CREBBP (Histone acetyltransferase) in Sus scrofa

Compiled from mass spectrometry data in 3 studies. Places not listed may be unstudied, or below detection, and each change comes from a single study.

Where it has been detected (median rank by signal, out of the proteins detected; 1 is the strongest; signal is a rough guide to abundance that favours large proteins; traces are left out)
* ileal contents: no. 150 of 270 (1 study)
* granulosa cells: no. 1800 of 4300 (1 study)
* pancreas: no. 4400 of 6900 (1 study)